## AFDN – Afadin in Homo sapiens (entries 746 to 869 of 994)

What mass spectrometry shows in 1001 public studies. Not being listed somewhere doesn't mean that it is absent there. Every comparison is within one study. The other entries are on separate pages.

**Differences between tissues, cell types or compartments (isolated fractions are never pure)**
- late vs early endosomes, infected without amphotericin B — Homo sapiens A549 cells — 3x lower (n=3)
- primary adipocytes vs stromal vascular fraction — Homo sapiens — 2.8x lower (n=7)
- heparin cation exchange peak vs protein extract — guanidine-HCl extracts of thoracic aortic aneurysm tissue from patients — 18x higher (n=4)
- cortical plate vs ventricular zone — microdissected layers of human developing neocortex — 2.6x higher (n=4, technical repeats)
- heavy EVs vs small EVs — conditioned medium of human DiFi colorectal cancer cells grown in a 3D hollow-fiber bioreactor — 13x lower (n=4)
- non-vesicular fraction vs small EVs — conditioned medium of human DiFi colorectal cancer cells grown in a 3D hollow-fiber bioreactor — quantified only in Small EVs (n=4)
- embryonic stem cells vs foreskin fibroblasts — Homo sapiens — quantified only in hESCs (n=3)
- fibroblastic foci vs IPF alveoli — laser-capture microdissected formalin-fixed lung tissue from humans — 11x lower (n=12)
- fibroblasts vs iPSCs — Homo sapiens — 2.2x lower (n=3)
- foreskin fibroblasts vs H9 embryonic stem cells — Homo sapiens — 1.5x lower (n=3)
- foreskin fibroblasts vs HS980 embryonic stem cells — Homo sapiens — 1.5x lower (n=3)
- HCT116 vs HCT15 cells, both with BSA vehicle — Homo sapiens — 1.9x lower (n=6)
- nuclear fraction vs cytoplasmic fraction — Homo sapiens HEK293F cells — 2x higher (n=4)
- hepatic stellate cells vs hepatocytes — Homo sapiens — 22x lower (n=3)
- HepG2 cells vs PH5CH hepatocytes — Homo sapiens — 1.8x higher (n=3)
- HLE cells vs PH5CH hepatocytes — Homo sapiens — 2.4x lower (n=3)
- HUVECs vs iPSCs — Homo sapiens — 2.5x lower (n=3)
- neurites vs somata, wild-type ZNF804A — Homo sapiens iPSC-derived cortical neurons — 1.8x higher (n=5)
- KURAMOCHI vs OVSAHO cells — Homo sapiens — 1.9x higher (n=6)
- KURAMOCHI vs NIHOVCAR3 cells — Homo sapiens — 1.6x higher (n=6)
- KURAMOCHI vs CAOV3 cells — Homo sapiens — 3.3x higher (n=6)
- liver sinusoidal endothelial cells vs hepatocytes — Homo sapiens — 3.2x lower (n=3)
- nucleus vs cytosol — human neural stem cells — 1.9x higher (n=4)
- hSYN1::dTomato+ neurons vs SOX2::EGFP+ progenitors at day 60 — Homo sapiens — 1.3x higher (n=3)
- stroma vs tumor epithelium — Homo sapiens — 2.3x lower (n=15)
- RKO cells vs iPSCs — Homo sapiens — 3.5x lower (n=3)
- spinal cord vs cerebral cortex — formalin-fixed paraffin-embedded mid-gestation human fetal brain tissue (14-16 gestational weeks) — quantified only in cortex (n=6)
- subacromial bursa vs supraspinatus tendon — Homo sapiens — 1.5x higher (n=7)
- small extracellular vesicles vs cell lysate — human SW480 colorectal cancer cells — 17x higher (n=3)
- large extracellular vesicles vs cell lysate — human SW480 colorectal cancer cells — 16x higher (n=3)
- fibroblast-like synoviocytes vs mesenchymal stromal cells — Homo sapiens — 2.1x lower (n=5)
- extracellular vesicles vs whole cell lysate — Homo sapiens trophectoderm stem cells — 16x higher (n=6)

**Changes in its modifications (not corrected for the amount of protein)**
- S1083 phosphorylation (P55196): hypoxia and glucose deprivation vs normoxia and glucose-replete — human 5637 bladder cancer cells — 1.7x higher (n=3)
- S1083 phosphorylation (P55196): 10% serum (10 min) vs untreated — human BT-474 cells — 1.6x lower (n=4)
- S1083 phosphorylation (P55196): 10% serum (10 min) vs untreated — human cardiac myocytes (HCM) in culture — 2.4x lower (n=4)
- S1083 phosphorylation (P55196): activation for 6 h vs unstimulated — human Jurkat T cells — 1.7x lower (n=3)
- S1083 phosphorylation (P55196): 10% serum (10 min) vs untreated — human ML-1 cells — 2x lower (n=4)
- S1083 phosphorylation (P55196): M2a (M-CSF, then IL-4 and IL-13) vs M1 (GM-CSF, then LPS and IFN-γ) — primary human monocyte-derived macrophages differentiated in vitro from blood CD14+ monocytes — 7.2x lower (n=4)
- S1083 phosphorylation (P55196): DYRK1B-SFB overexpression (doxycycline, 36 h) vs DYRK1B control line — human RPE1 epithelial cells — 4.6x higher (n=2)
- S1107 phosphorylation (P55196): 10% serum (10 min) vs untreated — human ML-1 cells — 1.6x lower (n=4)
- S1172 phosphorylation (P55196): 30 min anti-IgM stimulation vs unstimulated, both with DMSO solvent — human BL-2 Burkitt lymphoma cells — 1.3x lower (n=2)
- S1172 phosphorylation (P55196): MRTX1257 (24 h) vs DMSO — human NCI-H358 lung cancer cells — 2.5x higher (n=4)
- S1172 phosphorylation (P55196): 10% serum (10 min) vs untreated — human HaCaT cells — 5.2x lower (n=4)
- S1172 phosphorylation (P55196): erdafitinib-resistant vs parental — human JMSU1 bladder cancer cells — 3.9x lower (n=3)
- S1172 phosphorylation (P55196): 10% serum (10 min) vs untreated — human MIA PaCa-2 cells — 6.4x lower (n=4)
- S1172 phosphorylation (P55196): brigatinib (2.5 µM, 24 h) vs untreated — human OVCAR-8 ovarian cancer cells — 1.4x higher (n=3)
- S1172 phosphorylation (P55196): okadaic acid vs untreated — human retinal pigment epithelial cells — 1.3x higher (n=3)
- S1172 phosphorylation (P55196): DYRK1B-SFB overexpression (doxycycline, 36 h) vs DYRK1B control line — human RPE1 epithelial cells — 1.4x higher (n=2)
- S1172 phosphorylation (P55196): 8 days vs 0 min of differentiation — human pluripotent stem cells differentiating into cerebral organoids — 1.3x higher (n=4)
- S1172 phosphorylation (P55196): trametinib (1 µM, 2 h) vs DMSO — human WM239a melanoma cells stably expressing BRAF V600E — 8.7x higher (n=4)
- S1173 phosphorylation (P55196): CT45 siRNA vs control siRNA, carboplatin — human 59M ovarian cancer cells — 1.9x higher (n=4)
- S1173 phosphorylation (P55196): 10% serum (10 min) vs untreated — human HaCaT cells — 3.7x lower (n=4)
- S1173 phosphorylation (P55196): monkeypox virus infection (24 h) vs mock — human foreskin fibroblast HFF-1 cells — 1.5x lower (n=5)
- S1173 phosphorylation (P55196): FGF4 (1 h) vs untreated — human MCF-7 breast cancer cells — 2.1x lower (n=3)
- S1173 phosphorylation (P55196): 10% serum (10 min) vs untreated — human MIA PaCa-2 cells — 6.1x lower (n=4)
- S1173 phosphorylation (P55196): DYRK1B-SFB overexpression (doxycycline, 36 h) vs DYRK1B control line — human RPE1 epithelial cells — 1.4x higher (n=2)
- S1173 phosphorylation (P55196): LB-100 (4 µM, 12 h) vs untreated — human SW-480 colorectal adenocarcinoma cells — 1.6x lower (n=4)
- S1182 phosphorylation (P55196): 10% serum (10 min) vs untreated — human HaCaT cells — 1.7x higher (n=4)
- S1182 phosphorylation (P55196): 10% serum (10 min) vs untreated — human ML-1 cells — 1.8x higher (n=4)
- S1182 phosphorylation (P55196): 2 µM rosiglitazone vs solvent control — differentiated human SGBS adipocytes at day 12 — 6.5x higher (n=4)
- S1182 phosphorylation (P55196): differentiated adipocytes (solvent) vs preadipocytes — differentiated human SGBS adipocytes at day 12 vs human SGBS preadipocytes — 7.5x lower (n=4)
- S1182 phosphorylation (P55196): MRTX1257 (72 h) vs DMSO — human SW837 colorectal cancer cells — 1.6x higher (n=4)
- S1201 phosphorylation (P55196): 30 min anti-IgM stimulation vs unstimulated, both with DMSO solvent — human BL-2 Burkitt lymphoma cells — 1.5x lower (n=2)
- S1238 phosphorylation (P55196): 14H SGK inhibitor vs DMSO, both with IGF1 — human HEK293 cells — 2.8x higher (n=3)
- S1238 phosphorylation (P55196): brigatinib (2.5 µM, 24 h) vs untreated — human OVCAR-8 ovarian cancer cells — 4.2x lower (n=3)
- S1262 phosphorylation (P55196): 10% serum (10 min) vs untreated — human HaCaT cells — 6.7x lower (n=4)
- S1265 phosphorylation (P55196): Salmonella infection (30 min) vs uninfected — human HCT116 cells — 2x lower (n=3)
- S1265 phosphorylation (P55196): Salmonella infection for 2 h vs 30 min — human HCT116 cells — 1.8x higher (n=3)
- S1265 phosphorylation (P55196): 10% serum (10 min) vs untreated — human ML-1 cells — 3.4x lower (n=4)
- S1265 phosphorylation (P55196): 10 µM ALGERNON (72 h) vs untreated — human U251 glioblastoma cells — 2.2x lower (n=4)
- S1265 phosphorylation (P55196): DYRK1A knockdown (doxycycline 72 h) vs same cells without doxycycline — human U251 glioblastoma cells carrying doxycycline-inducible shRNA — 2.7x lower (n=4)
- S1275 phosphorylation (P55196): 30 min anti-IgM stimulation vs unstimulated, both with DMSO solvent — human BL-2 Burkitt lymphoma cells — 1.8x lower (n=2)
- S1275 phosphorylation (P55196): Prostetin (250 nM, 1 h) vs DMSO, both stimulated with bFGF — human D425 medulloblastoma cells — 1.5x lower (n=3)
- S1275 phosphorylation (P55196): 10% serum (10 min) vs untreated — human DLD-1 cells — 17x lower (n=4)
- S1275 phosphorylation (P55196): 10% serum (10 min) vs untreated — human HaCaT cells — 1.9x lower (n=4)
- S1275 phosphorylation (P55196): 2 µM rosiglitazone vs solvent control — differentiated human SGBS adipocytes at day 12 — 2.6x lower (n=4)
- S1275 phosphorylation (P55196): LB-100 (4 µM, 12 h) vs untreated — human SW-480 colorectal adenocarcinoma cells — 2x lower (n=4)
- S1318 phosphorylation (P55196): 10% serum (10 min) vs untreated — human cardiac myocytes (HCM) in culture — 23x lower (n=4)
- S1318 phosphorylation (P55196): 10% serum (10 min) vs untreated — human MIA PaCa-2 cells — 44x lower (n=4)
- S1328 phosphorylation (P55196): 10% serum (10 min) vs untreated — human HaCaT cells — 6x higher (n=4)
- S1328 phosphorylation (P55196): 4 days vs 0 min of differentiation — human pluripotent stem cells differentiating into cerebral organoids — 1.4x lower (n=4)
- S1328 phosphorylation (P55196): 8 days vs 0 min of differentiation — human pluripotent stem cells differentiating into cerebral organoids — 1.6x lower (n=4)
- S1448 phosphorylation (P55196): 10% serum (10 min) vs untreated — human BT-474 cells — 4x lower (n=4)
- S1448 phosphorylation (P55196): 10% serum (10 min) vs untreated — human HaCaT cells — 12x lower (n=4)
- S1448 phosphorylation (P55196): 10% serum (10 min) vs untreated — human ML-1 cells — 1.9x higher (n=4)
- S1455 phosphorylation (P55196): 4 days vs 0 min of differentiation — human pluripotent stem cells differentiating into cerebral organoids — 1.7x lower (n=4)
- S1455 phosphorylation (P55196): 8 days vs 0 min of differentiation — human pluripotent stem cells differentiating into cerebral organoids — 1.7x lower (n=4)
- S1501 phosphorylation (P55196): 30 min anti-IgM stimulation vs unstimulated, both with DMSO solvent — human BL-2 Burkitt lymphoma cells — 3.3x lower (n=2)
- S1501 phosphorylation (P55196): 10% serum (10 min) vs untreated — human cardiac myocytes (HCM) in culture — 3.3x lower (n=4)
- S1501 phosphorylation (P55196): 10% serum (10 min) vs untreated — human DLD-1 cells — 1.6x lower (n=4)
- S1501 phosphorylation (P55196): 10% serum (10 min) vs untreated — human HaCaT cells — 2.1x lower (n=4)
- S1501 phosphorylation (P55196): Salmonella infection for 2 h vs 30 min — human HCT116 cells — 1.7x higher (n=3)
- S1501 phosphorylation (P55196): 10% serum (10 min) vs untreated — human HepG2 cells — 1.6x lower (n=4)
- S1501 phosphorylation (P55196): 10% serum (10 min) vs untreated — human MIA PaCa-2 cells — 2.2x lower (n=4)
- S1501 phosphorylation (P55196): 10% serum (10 min) vs untreated — human ML-1 cells — 5.3x lower (n=4)
- S1501 phosphorylation (P55196): IGF-1 (10 nM, 15 min) vs unstimulated — human SH-SY5Y neuroblastoma cells, serum-starved for 4 h — 2x lower (n=6)
- S1501 phosphorylation (P55196): 1Ins analog (10 nM, 15 min) vs unstimulated — human SH-SY5Y neuroblastoma cells, serum-starved for 4 h — 1.9x lower (n=6)
- S1501 phosphorylation (P55196): 8 days vs 0 min of differentiation — human pluripotent stem cells differentiating into cerebral organoids — 1.6x lower (n=4)
- S1512 phosphorylation (P55196): 10% serum (10 min) vs untreated — human cardiac myocytes (HCM) in culture — 16x lower (n=4)
- S1512 phosphorylation (P55196): 10% serum (10 min) vs untreated — human HaCaT cells — 8.9x lower (n=4)
- S1512 phosphorylation (P55196): 14H SGK inhibitor vs DMSO, both with IGF1 — human HEK293 cells — 1.6x lower (n=3)
- S1512 phosphorylation (P55196): 10% serum (10 min) vs untreated — human ML-1 cells — 11x lower (n=4)
- S1512 phosphorylation (P55196): 4 days vs 0 min of differentiation — human pluripotent stem cells differentiating into cerebral organoids — 1.5x lower (n=4)
- S1512 phosphorylation (P55196): 8 days vs 0 min of differentiation — human pluripotent stem cells differentiating into cerebral organoids — 1.4x lower (n=4)
- S1696 phosphorylation (P55196): 10% serum (10 min) vs untreated — human cardiac myocytes (HCM) in culture — 21x higher (n=4)
- S1696 phosphorylation (P55196): MRTX1257 (24 h) vs DMSO — human MIA PaCa-2 pancreatic cancer cells — 1.4x higher (n=4)
- S1696 phosphorylation (P55196): 10% serum (10 min) vs untreated — human ML-1 cells — 2.8x higher (n=4)
- S1696 phosphorylation (P55196): 10 µM ALGERNON (72 h) vs untreated — human U251 glioblastoma cells — 1.6x higher (n=4)
- S1696 phosphorylation (P55196): hypertonic shock for 5 min vs untreated control — human WTC11 induced pluripotent stem cells in pluripotency medium — 4.3x higher (n=4)
- S1698 phosphorylation (P55196): 10% serum (10 min) vs untreated — human DLD-1 cells — 730x lower (n=4)
- S1698 phosphorylation (P55196): 10% serum (10 min) vs untreated — human HaCaT cells — 1.7x higher (n=4)
- S1698 phosphorylation (P55196): 10% serum (10 min) vs untreated — human HepG2 cells — 1.8x higher (n=4)
- S1721 phosphorylation (P55196): RICTOR shRNA vs scrambled shRNA, both not irradiated — human ACHN kidney cancer cells with RICTOR shRNA vs human ACHN kidney cancer cells with scrambled shRNA — 2.1x higher (n=4)
- S1721 phosphorylation (P55196): 30 min anti-IgM stimulation vs unstimulated, both with DMSO solvent — human BL-2 Burkitt lymphoma cells — 2.9x higher (n=2)
- S1721 phosphorylation (P55196): 10% serum (10 min) vs untreated — human cardiac myocytes (HCM) in culture — 2.7x higher (n=4)
- S1721 phosphorylation (P55196): 10% serum (10 min) vs untreated — human DLD-1 cells — 1.9x higher (n=4)
- S1721 phosphorylation (P55196): 10% serum (10 min) vs untreated — human HaCaT cells — 1.8x higher (n=4)
- S1721 phosphorylation (P55196): Salmonella infection (30 min) vs uninfected — human HCT116 cells — 4.2x higher (n=3)
- S1721 phosphorylation (P55196): Salmonella infection (2 h) vs uninfected — human HCT116 cells — 1.6x higher (n=3)
- S1721 phosphorylation (P55196): Salmonella infection for 2 h vs 30 min — human HCT116 cells — 2.4x lower (n=3)
- S1721 phosphorylation (P55196): 10% serum (10 min) vs untreated — human MIA PaCa-2 cells — 1.6x higher (n=4)
- S1721 phosphorylation (P55196): 10% serum (10 min) vs untreated — human ML-1 cells — 2.8x higher (n=4)
- S1721 phosphorylation (P55196): USP7 inhibitor (2 h) vs untreated — human retinal pigment epithelial cells — 1.5x higher (n=3)
- S1721 phosphorylation (P55196): okadaic acid vs untreated — human retinal pigment epithelial cells — 1.4x higher (n=3)